# spn-4 – PIP-1, Caenorhabditis elegans

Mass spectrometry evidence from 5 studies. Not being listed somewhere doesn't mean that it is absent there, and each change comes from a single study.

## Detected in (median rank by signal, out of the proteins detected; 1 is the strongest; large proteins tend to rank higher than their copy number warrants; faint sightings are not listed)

* whole animal [#4100 of 6000 (1 study)]

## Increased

* vhl-1(ok161) mutant vs wild type — young adult Caenorhabditis elegans worms — 2.5-fold (n=3)

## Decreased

* day 6 vs day 0, wild type — insoluble protein aggregates from Caenorhabditis elegans — 2.5-fold (n=3)
* metformin (100 mM) vs untreated, in wild-type worms — whole wild-type Caenorhabditis elegans worms grown on E. coli — 1.5-fold (n=3)

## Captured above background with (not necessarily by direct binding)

* MEG-1::GFP pull-down vs untagged N2 control — anti-GFP pull-downs from embryos of Caenorhabditis elegans — 3.8-fold (n=2)
* UV-crosslinked vs non-crosslinked oligo(dT) capture, wild type — oligo(dT) pull-downs from young adult wild-type Caenorhabditis elegans worms — quantified only in WT crosslinked (n=2)
* UV-crosslinked vs non-crosslinked oligo(dT) capture, vhl-1(ok161) mutant — oligo(dT) pull-downs from young adult vhl-1(ok161) mutant Caenorhabditis elegans worms — 86-fold (n=2)